**EKC/KEOPS complex subunit Lage3 (Lage3), Mus musculus**

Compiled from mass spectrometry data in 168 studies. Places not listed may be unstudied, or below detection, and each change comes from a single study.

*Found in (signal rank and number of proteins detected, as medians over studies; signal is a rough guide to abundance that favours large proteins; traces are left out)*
- subcutaneous adipose tissue; rank 390 of 8700 (1 study)
- visceral adipose tissue; rank 440 of 8700 (1 study)
- pluripotent stem cells; rank 1400 of 7000 (1 study)
- BMA3.1A7 cells; rank 1700 of 5500 (1 study)
- immortalized macrophages; rank 1100 of 1900 (1 study)
- GT1-7 cells; rank 1500 of 3700 (1 study)
- embryonic cerebral cortex; rank 2100 of 6200 (2 studies, 1600 to 2500)
- spinal cord stem cell cultures; rank 2300 of 7700 (1 study)
- leukemia stem cells; rank 2100 of 6100 (2 studies, 1500 to 2700)
- brown adipose tissue; rank 2300 of 7000 (2 studies, 580 to 4100)
- immortalized bone marrow-derived macrophages; rank 2000 of 4900 (2 studies, 1800 to 2200)
- cortical neurons; rank 2300 of 6200 (2 studies)
- CD4+ T cells; rank 2400 of 6600 (6 studies, 1700 to 4500)
- spermatogonia; rank 2700 of 7300 (1 study)
- small cell lung cancer cells; rank 2400 of 5700 (1 study)
- CD8+ T cells; rank 2600 of 6700 (8 studies, middle half 2400 to 3800)
- neural stem cells; rank 2500 of 6200 (2 studies, 1600 to 3400)
- pancreatic epithelial cells; rank 2400 of 5400 (1 study)
- quadriceps muscle; rank 2100 of 4000 (1 study)
- bone marrow monocytes; rank 2100 of 4100 (1 study)
- Hoxb8 progenitor cells; rank 2300 of 4800 (1 study)
- peritoneal macrophages; rank 2800 of 6800 (1 study)
- embryo; rank 2600 of 5700 (1 study)
- embryonic stem cells; rank 2500 of 5300 (12 studies, middle half 1700 to 3000)
- Pfa1 cells; rank 2200 of 4100 (1 study)
- CGR8 cells; rank 2700 of 6000 (1 study)
- spleen T cells; rank 2000 of 3300 (1 study)
- marginal zone B cells; rank 2500 of 4900 (1 study)
- splenic marginal zone B cells; rank 2500 of 4900 (1 study)
- BV-2 cells; rank 3000 of 7100 (2 studies, 2800 to 3200)
- RAW264.7 cells; rank 2600 of 5300 (3 studies, 1800 to 3400)
- head; rank 2700 of 5800 (1 study)
- iKras PDAC cells; rank 2600 of 5100 (1 study)
- somites; rank 3200 of 7500 (1 study)
- J774A.1 cells; rank 2900 of 5900 (1 study)
- naive CD4+ T cells; rank 2100 of 3100 (1 study)
- ovary; rank 3300 of 7900 (1 study)
- blood progenitor cells; rank 3400 of 8300 (1 study)
- muscle stem cells; rank 2900 of 5900 (2 studies, 2600 to 3200)
- posterior presomitic mesoderm; rank 3300 of 7400 (1 study)
- NIH-3T3 cells; rank 2700 of 5000 (2 studies, 1900 to 3500)
- microglia; rank 3200 of 7000 (5 studies, 1500 to 3900)
- primary myoblasts; rank 3000 of 6000 (1 study)
- anterior presomitic mesoderm; rank 3300 of 7500 (1 study)
- lung tumor; rank 2600 of 4400 (1 study)
- gastruloids; rank 2700 of 5000 (1 study)
- hematopoietic progenitor cells; rank 3200 of 6600 (1 study)
- retina; rank 3200 of 6700 (4 studies, 2200 to 3600)
- Ba/F3 cells; rank 2800 of 4900 (1 study)
- γδT17 cells; rank 3100 of 6100 (1 study)
- AML cells; rank 3000 of 5600 (1 study)
- peritoneal exudate cells; rank 2800 of 4700 (1 study)
- retinal progenitor cells; rank 2800 of 4700 (1 study)
- neocortex; rank 2900 of 5100 (1 study)
- cardiac outflow tract; rank 3300 of 6200 (1 study)
- olfactory bulb; rank 2500 of 3600 (1 study)
- left ventricle; rank 2900 of 4900 (1 study)
- pancreas; rank 3600 of 7400 (2 studies, 3100 to 4100)
- cortex; rank 3500 of 6700 (1 study)
- bEnd.3 cells; rank 3200 of 5600 (1 study)
- spinal cord macrophages; rank 3900 of 8400 (1 study)
- kidney; rank 3700 of 7400 (2 studies, 3600 to 3800)
- thymus; rank 3800 of 7800 (3 studies, 2400 to 4200)
- kidney tubules; rank 3500 of 6600 (1 study)
- spermatocytes; rank 3600 of 7000 (1 study)
- cerebellum; rank 3600 of 6900 (3 studies, 3100 to 4500)
- Paneth cells (Mus musculus with Salmonella enterica); rank 3000 of 4600 (1 study)
- hypothalamus; rank 3500 of 6300 (3 studies, 2900 to 3900)
- hippocampus; rank 3700 of 6800 (3 studies, 2700 to 5100)
- LM3 cells; rank 3400 of 5800 (1 study)
- lymph node T cells; rank 3700 of 7000 (1 study)
- Hepa 1-6 cells; rank 3500 of 6100 (2 studies, 2500 to 4600)
- B cells; rank 3500 of 6000 (1 study)
- Paneth cells; rank 3100 of 4600 (1 study)
- stomach; rank 4100 of 8000 (2 studies, 4000 to 4200)
- liver; rank 3600 of 6400 (15 studies, middle half 3000 to 4100)
- T cells; rank 4000 of 7400 (1 study)
- activated B cells; rank 4100 of 7800 (2 studies, 3700 to 4500)
- bone marrow inflammatory monocytes; rank 3900 of 6700 (1 study)
- embryonic fibroblasts; rank 4000 of 6900 (8 studies, middle half 3400 to 4400)
- spleen; rank 4400 of 8300 (5 studies, 3900 to 5500)
- brain; rank 4100 of 7100 (6 studies, 2700 to 6400)
- brain endothelial cells; rank 4200 of 7200 (1 study)
- primary neurons; rank 4700 of 9200 (1 study)
- right atrium; rank 3700 of 5500 (1 study)
- MutuDC cells; rank 3600 of 5200 (1 study)
- AML12 cells; rank 3700 of 5600 (2 studies, 2500 to 5000)
- paw skin; rank 4200 of 6900 (2 studies, 3800 to 4500)
- pancreatic cancer cells; rank 4300 of 7100 (1 study)
- spleen B cells; rank 3700 of 5300 (1 study)
- lung; rank 4600 of 7900 (3 studies, 2800 to 6700)
- intestine; rank 4100 of 6200 (2 studies, 2800 to 5500)
- bone marrow-derived macrophages; rank 4100 of 6300 (4 studies, 2200 to 4500)
- glomerulus; rank 4500 of 7400 (2 studies, 3900 to 5200)
- cytotoxic T cells; rank 4500 of 6800 (3 studies, 3700 to 4500)
- testis; rank 5500 of 9600 (2 studies, 3700 to 7400)
- round spermatids; rank 4700 of 7000 (1 study)
- Th2 cells; rank 4800 of 7100 (1 study)
- hepatoma cells; rank 5400 of 8600 (1 study)
- gonadal white adipocytes; rank 5100 of 7600 (1 study)
- IMG microglial cells; rank 5300 of 8100 (1 study)
- colon; rank 5900 of 9400 (2 studies, 5700 to 6100)
- striatum; rank 6000 of 8800 (1 study)

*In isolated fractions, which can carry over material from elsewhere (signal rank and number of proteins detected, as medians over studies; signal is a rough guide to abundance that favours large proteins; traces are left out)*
- embryonic stem cells, chromatin; rank 2300 of 7900 (1 study)

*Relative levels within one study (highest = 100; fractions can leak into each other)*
- microglia 100, BV-2 cells 24, cultured microglia 3
- fractions of neural stem cells: cytosol 100, whole 50, nucleus 8

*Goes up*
- blastocyst vs full-grown oocyte — blastocysts from C57BL/6J female x PWK/PhJ male mice, cultured in vitro from 8-cell embryos vs full-grown oocytes of C57BL/6J female mice — 1.8-fold (n=2)
- round spermatids vs late diplotene spermatocytes — sorted male germ cells from mouse testis — 1.9-fold (n=3)

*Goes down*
- LPS and IL-4 (24 h) vs naive — CD19+ B cells sorted from lymph nodes of adult C57BL/6 mice — 2.1-fold (n=3)
- 4 weeks vs 1 week of age — brain of C57BL/6J mice — 1.5-fold (n=9)
- Beng50 vs untreated, wild-type cells — cultured mouse cells with wild-type ZNG1 — quantified only in WT untreated (n=4)
- CYLD-deficient vs wild-type, day 3 of reprogramming — mouse embryonic fibroblasts and early iPSC colonies during reprogramming with Yamanaka factors — 2.9-fold (n=3)
- CYLD-deficient vs wild-type, day 4 of reprogramming — mouse embryonic fibroblasts and early iPSC colonies during reprogramming with Yamanaka factors — 3-fold (n=3)
- low arginine vs normal arginine medium, both with GCN2iB — mouse MBEC4 brain microvascular endothelial cells — 1.7-fold (n=3)
- postnatal day 5 vs day 2 — oocytes isolated from mouse ovaries — 2-fold (n=6)
- postnatal day 15 vs day 10 — oocytes isolated from mouse ovaries — 1.8-fold (n=6)
- AdipoR1 knockout vs wild type — neural retina of mice — 1.5-fold (n=6)

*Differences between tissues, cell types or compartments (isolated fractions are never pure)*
- left atrium vs left ventricle — heart tissue of mice — 2.1-fold lower (n=3)
- nucleus vs whole cell input — mouse neural stem cells — 5.9-fold lower (n=4)
- nucleus vs cytosol — mouse neural stem cells — 12-fold lower (n=4)